Dual specificity mitogen-activated protein kinase kinase 1 (Map2k1), Mus musculus (entries 1 to 222 of 445)

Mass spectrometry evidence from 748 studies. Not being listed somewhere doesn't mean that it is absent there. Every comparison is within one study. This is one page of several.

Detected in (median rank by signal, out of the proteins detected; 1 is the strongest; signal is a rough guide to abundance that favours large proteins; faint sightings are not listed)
* cortico-hippocampal neurons [rank 89 of 3800 (1 study)]
* prefrontal cortex [rank 320 of 5600 (4 studies, 170 to 790)]
* hippocampal graft (Homo sapiens with Mus musculus) [rank 380 of 7600 (1 study)]
* striatum [rank 300 of 4700 (11 studies, middle half 220 to 380)]
* frontal cortex [rank 280 of 4200 (3 studies, 210 to 480)]
* lung fibroblasts [rank 410 of 7100 (1 study)]
* hippocampus [rank 330 of 4100 (48 studies, middle half 230 to 400)]
* dentate gyrus [rank 400 of 4700 (1 study)]
* hypothalamus [rank 370 of 3900 (9 studies, middle half 320 to 460)]
* spinal cord macrophages [rank 560 of 8400 (1 study)]
* nucleus pulposus [rank 410 of 4300 (1 study)]
* corpus callosum [rank 450 of 5100 (2 studies, 410 to 490)]
* NCU10K cells [rank 380 of 3600 (1 study)]
* olfactory bulb [rank 380 of 3600 (3 studies, 160 to 880)]
* pericytes [rank 460 of 5000 (1 study)]
* cortex [rank 330 of 2500 (5 studies, 120 to 510)]
* cerebral cortex [rank 440 of 4500 (15 studies, middle half 360 to 580)]
* cultured hippocampal neurons [rank 440 of 4400 (1 study)]
* brain [rank 440 of 4400 (43 studies, middle half 320 to 700)]
* marginal zone B cells [rank 470 of 4900 (1 study)]
* splenic marginal zone B cells [rank 470 of 4900 (1 study)]
* rectus femoris muscle [rank 360 of 2700 (1 study)]
* nucleus accumbens [rank 280 of 1700 (4 studies, 270 to 440)]
* thalamus [rank 500 of 5200 (2 studies, 400 to 610)]
* cultured microglia [rank 590 of 7000 (1 study)]
* medial prefrontal cortex [rank 360 of 2400 (1 study)]
* ventral tegmental area [rank 420 of 3200 (1 study)]
* pancreatic cancer organoids [rank 540 of 5100 (1 study)]
* forebrain excitatory neurons [rank 520 of 4700 (1 study)]
* midbrain [rank 540 of 5100 (1 study)]
* γδT17 cells [rank 610 of 6100 (1 study)]
* caudate putamen [rank 300 of 1500 (1 study)]
* motor cortex [rank 360 of 2100 (1 study)]
* distal colon [rank 650 of 6000 (1 study)]
* activated B cells [rank 750 of 7800 (2 studies, 560 to 950)]
* intestinal epithelial cells [rank 730 of 7300 (1 study)]
* primary neurons [rank 820 of 9200 (1 study)]
* small cell lung cancer cells [rank 670 of 5700 (1 study)]
* dentate gyrus granule cell layer [rank 540 of 3700 (1 study)]
* ML-1 cells [rank 760 of 7000 (1 study)]
* hippocampal neurons [rank 810 of 8000 (1 study)]
* medial forebrain bundle [rank 350 of 1500 (1 study)]
* ventral mesencephalon [rank 360 of 1500 (1 study)]
* activated splenocytes [rank 670 of 5000 (1 study)]
* synovial fluid cells [rank 530 of 3100 (1 study)]
* B16 cells [rank 730 of 5600 (1 study)]
* mixed forebrain culture [rank 560 of 3300 (1 study)]
* peripheral nerve [rank 530 of 2900 (1 study)]
* cerebellum [rank 660 of 4500 (10 studies, middle half 470 to 840)]
* blood progenitor cells [rank 910 of 8300 (1 study)]
* cancer-associated fibroblasts [rank 750 of 5500 (1 study)]
* RAW264.7 cells (Mus musculus with Streptococcus suis) [rank 540 of 2800 (1 study)]
* bone marrow inflammatory monocytes [rank 840 of 6700 (1 study)]
* proximal colon [rank 810 of 5900 (1 study)]
* lung tumor [rank 750 of 5000 (2 studies, 340 to 1100)]
* brainstem [rank 740 of 5000 (2 studies, 680 to 810)]
* cecum [rank 700 of 4200 (1 study)]
* MEF cells [rank 790 of 5100 (1 study)]
* lymph node T cells [rank 920 of 7000 (1 study)]
* ileum [rank 680 of 3800 (2 studies, 340 to 1000)]
* IMG microglial cells [rank 980 of 7700 (2 studies, 800 to 1200)]
* BMA3.1A7 cells [rank 840 of 5500 (1 study)]
* bone marrow monocytes [rank 730 of 4100 (1 study)]
* LLC cells [rank 840 of 5500 (1 study)]
* quadriceps muscle [rank 640 of 3100 (3 studies, 540 to 1300)]
* T-cell blasts [rank 740 of 4100 (1 study)]
* B16-F10 cells [rank 990 of 7400 (1 study)]
* Th2 cells [rank 970 of 7200 (2 studies, 700 to 1300)]
* spleen B cells [rank 890 of 5900 (2 studies, 880 to 900)]
* Hoxb8-derived macrophages [rank 830 of 5100 (2 studies, 660 to 1000)]
* kidney glomerulus [rank 1100 of 8800 (1 study)]
* tenocytes [rank 920 of 6200 (1 study)]
* GT1-7 cells [rank 710 of 3700 (1 study)]
* mini-oocytes [rank 920 of 6000 (1 study)]
* preosteoclasts [rank 880 of 5600 (1 study)]
* CD8+ T cells [rank 920 of 6100 (14 studies, middle half 820 to 1200)]
* bone marrow-derived macrophages [rank 780 of 4300 (12 studies, middle half 620 to 880)]
* abscess interface (Mus musculus with Staphylococcus aureus) [rank 560 of 2200 (1 study)]
* hippocampal CA pyramidal cell layer [rank 740 of 3800 (1 study)]
* lung adenocarcinoma cells [rank 900 of 5500 (1 study)]
* RAW264.7 cells [rank 850 of 4900 (5 studies, 710 to 1100)]
* forebrain [rank 840 of 4700 (2 studies, 250 to 1400)]
* cardiac endothelial cells [rank 570 of 2100 (1 study)]
* natural killer cells [rank 840 of 4600 (2 studies, 760 to 920)]
* peritoneal macrophages [rank 1000 of 6800 (1 study)]
* stomach [rank 1100 of 7700 (3 studies, 840 to 1800)]
* spinal cord [rank 720 of 3300 (5 studies, 380 to 1100)]
* cortical thymic epithelial cells [rank 680 of 2900 (1 study)]
* Ba/F3 cells [rank 890 of 4900 (3 studies, 680 to 1200)]
* CGR8 cells [rank 980 of 6000 (1 study)]
* iKras PDAC cells [rank 920 of 5100 (1 study)]
* gastrocnemius muscle [rank 710 of 3000 (4 studies, 410 to 1200)]
* spinal cord stem cell cultures [rank 910 of 4900 (1 study)]
* kidney abscess (Mus musculus with Staphylococcus aureus) [rank 600 of 2100 (1 study)]
* gastric epithelial cells [rank 870 of 4400 (1 study)]
* C2C12 cells [rank 1000 of 6100 (2 studies)]
* cytotoxic T cells [rank 1100 of 6600 (5 studies, 710 to 1300)]
* spinal cord neural stem cells [rank 970 of 5400 (1 study)]
* late 2-cell embryo [rank 960 of 5200 (2 studies, 950 to 980)]
* adipose tissue [rank 1100 of 6500 (1 study)]
* cortical neurons [rank 960 of 5100 (6 studies, 390 to 3400)]
* alveolar macrophages [rank 870 of 4000 (1 study)]
* jejunum [rank 1000 of 5400 (3 studies, 850 to 1700)]
* neural progenitor cells [rank 950 of 4600 (2 studies, 820 to 1100)]
* skin fibroblasts [rank 1000 of 5400 (1 study)]
* immortalized macrophages [rank 830 of 3400 (2 studies, 340 to 1300)]
* microglia [rank 1100 of 5600 (10 studies, middle half 670 to 1200)]
* activated T cells [rank 680 of 2300 (1 study)]
* head [rank 1100 of 5800 (1 study)]
* circle of Willis [rank 930 of 4000 (1 study)]
* RIL-175 cells [rank 640 of 1900 (1 study)]
* pulmonary artery smooth muscle cells [rank 700 of 2200 (1 study)]
* gastruloids [rank 1000 of 5000 (1 study)]
* colon enterocytes [rank 580 of 1500 (1 study)]
* blood plasma [rank 740 of 2400 (1 study)]
* colon [rank 880 of 3400 (11 studies, middle half 800 to 940)]
* neural retina [rank 1200 of 6200 (2 studies, 800 to 1600)]
* muscle [rank 700 of 2200 (2 studies, 510 to 900)]
* MutuDC cells [rank 1200 of 6400 (1 study)]
* J774A.1 cells [rank 1200 of 5900 (1 study)]
* muscle stem cells [rank 1200 of 5900 (2 studies, 790 to 1600)]
* colon (Mus musculus with Citrobacter rodentium) [rank 1100 of 4700 (1 study)]
* spleen [rank 1300 of 6600 (11 studies, middle half 1100 to 1900)]
* lung neutrophils [rank 980 of 4000 (2 studies, 820 to 1100)]
* pancreatic cancer cells [rank 1300 of 7100 (1 study)]
* macrophages [rank 1200 of 5500 (2 studies, 1000 to 1300)]
* MII oocytes [rank 1100 of 5200 (3 studies, 1100 to 1400)]
* CD4+ T cells [rank 1200 of 6100 (9 studies, middle half 1100 to 1300)]
* fibroblasts [rank 1300 of 6400 (2 studies, 1200 to 1400)]
* pluripotent stem cells [rank 1300 of 7000 (1 study)]
* T cells [rank 1300 of 6100 (3 studies, 670 to 1500)]
* late 1-cell embryo [rank 1200 of 5200 (2 studies, 1100 to 1300)]
* retina [rank 980 of 3800 (14 studies, middle half 820 to 1400)]
* skeletal muscle [rank 970 of 3600 (13 studies, middle half 840 to 1100)]
* bone marrow neutrophils [rank 1000 of 4000 (3 studies, 570 to 1200)]
* AML12 cells [rank 1000 of 3900 (2 studies, 980 to 1000)]
* EpH4 cells [rank 690 of 1800 (1 study)]
* splenic CD4+ T cells [rank 670 of 1700 (1 study)]
* LM3 cells [rank 1200 of 5800 (1 study)]
* Purkinje cells [rank 840 of 2600 (1 study)]
* TtT/GF cells [rank 730 of 2000 (1 study)]
* posterior presomitic mesoderm [rank 1400 of 7400 (1 study)]
* BV-2 cells [rank 1300 of 6000 (5 studies, 880 to 1600)]
* granulosa cells [rank 940 of 3200 (1 study)]
* spermatocytes [rank 1400 of 7000 (1 study)]
* saliva [rank 870 of 2700 (1 study)]
* colon epithelial cells [rank 1200 of 4700 (5 studies, 860 to 1300)]
* thoracic aorta [rank 1500 of 7900 (1 study)]
* retinal progenitor cells [rank 1200 of 4700 (1 study)]
* colon absorptive progenitor cells [rank 700 of 1600 (1 study)]
* embryonic stem cells [rank 1200 of 4900 (26 studies, middle half 1000 to 1600)]
* anterior presomitic mesoderm [rank 1500 of 7500 (1 study)]
* hematopoietic progenitor cells [rank 1400 of 6600 (1 study)]
* lens fiber cells [rank 840 of 2300 (1 study)]
* intestinal organoids [rank 1200 of 4600 (3 studies, 1000 to 1600)]
* monocytic MDSCs [rank 770 of 1900 (1 study)]
* bone marrow-derived macrophages (Mus musculus with Mycobacterium avium) [rank 820 of 2100 (1 study)]
* soleus muscle [rank 1200 of 4500 (6 studies, 580 to 1800)]
* lens [rank 990 of 3100 (2 studies, 930 to 1000)]
* ovary [rank 1500 of 6900 (2 studies, 650 to 2300)]
* NIH-3T3 cells [rank 1300 of 5300 (6 studies, 600 to 1800)]
* embryo head [rank 1500 of 7400 (1 study)]
* triceps brachii muscle [rank 800 of 2000 (1 study)]
* AML cells [rank 1300 of 5600 (1 study)]
* 2-cell embryo [rank 770 of 1800 (2 studies, 720 to 820)]
* somites [rank 1600 of 7500 (1 study)]
* C2C12 myotubes [rank 1100 of 3800 (3 studies, 990 to 3100)]
* small intestine [rank 1400 of 6000 (2 studies, 1200 to 1700)]
* podocytes [rank 1400 of 5500 (2 studies, 940 to 1800)]
* intestine [rank 1400 of 6000 (4 studies, 1000 to 1900)]
* spermatogonia [rank 1400 of 5900 (2 studies, 930 to 1900)]
* liver endothelial cells [rank 1200 of 4100 (1 study)]
* neural stem cells [rank 1200 of 4000 (3 studies, 920 to 2000)]
* lung tumor-derived cells [rank 820 of 1800 (1 study)]
* kidney medullary cells [rank 1300 of 4200 (1 study)]
* cecal contents (microbial community with Mus musculus) [rank 830 of 1800 (1 study)]
* colonic mucus [rank 760 of 1500 (1 study)]
* embryonic fibroblasts [rank 1400 of 4800 (24 studies, middle half 980 to 1800)]
* subcutaneous white adipose tissue [rank 1500 of 6100 (3 studies, 1400 to 2600)]
* sciatic nerve [rank 1100 of 3300 (3 studies, 630 to 1300)]
* colon epithelium (Mus musculus with Citrobacter rodentium) [rank 1600 of 6300 (1 study)]
* 4-cell embryo [rank 820 of 1700 (4 studies, 510 to 940)]
* kidney cortex [rank 830 of 1800 (1 study)]
* right atrium [rank 1500 of 5500 (2 studies, 1400 to 1500)]
* 8-cell embryo [rank 870 of 1900 (4 studies, 700 to 1000)]
* CLU177 cells [rank 1300 of 4100 (1 study)]
* cochlea [rank 720 of 1300 (1 study)]
* spleen T cells [rank 1200 of 3300 (1 study)]
* glomerular endothelial cells [rank 1300 of 4000 (1 study)]
* 1-cell embryo [rank 910 of 2000 (2 studies, 910 to 920)]
* gonadal white adipocytes [rank 1800 of 7600 (1 study)]
* embryo [rank 1500 of 5400 (2 studies, 1000 to 2000)]
* B cells [rank 1600 of 6000 (3 studies, 670 to 1600)]
* morula [rank 1200 of 3300 (3 studies, 610 to 1600)]
* alveolar type 2 cells [rank 1300 of 3700 (1 study)]
* Hoxb8-derived neutrophils [rank 1300 of 3900 (1 study)]
* bone marrow [rank 1400 of 4400 (4 studies, 1100 to 2000)]
* oocytes and preimplantation embryos [rank 1100 of 2600 (1 study)]
* osteoclasts [rank 1200 of 3400 (1 study)]
* subcutaneous adipose tissue [rank 1600 of 6200 (2 studies, 1200 to 2000)]
* splenic red pulp macrophages [rank 1700 of 6400 (1 study)]
* left ventricle [rank 1500 of 4900 (4 studies, 1100 to 2200)]
* naive CD4+ T cells [rank 1000 of 2300 (2 studies, 990 to 1000)]
* back skin [rank 1300 of 3600 (1 study)]
* tail tendon [rank 1000 of 2300 (1 study)]
* cornea [rank 700 of 1100 (1 study)]
* large intestine [rank 1800 of 7300 (1 study)]
* Hepa 1-6 cells [rank 1600 of 6100 (2 studies, 1500 to 1800)]
* kidney [rank 1600 of 5700 (19 studies, middle half 1300 to 2000)]
* Pfa1 embryonic fibroblasts [rank 930 of 1900 (1 study)]
* left atrium [rank 1500 of 5300 (2 studies)]
* cardiac outflow tract [rank 1700 of 6200 (1 study)]
* mesangial cells [rank 1300 of 3500 (1 study)]
* cerebrospinal fluid [rank 920 of 1800 (1 study)]
* suprachiasmatic nucleus [rank 840 of 1500 (1 study)]
* pancreatic islets [rank 1600 of 5700 (6 studies, 800 to 3400)]
* heart left ventricle [rank 1500 of 4600 (4 studies, 1400 to 2000)]
* lineage-negative bone marrow cells [rank 1400 of 4000 (1 study)]
* kidney tubules [rank 1700 of 6100 (2 studies, 1500 to 1900)]
* KPK cells [rank 1300 of 3700 (1 study)]
* visceral adipose tissue [rank 1800 of 6300 (2 studies, 1700 to 1900)]
* forearm bone [rank 1800 of 6400 (1 study)]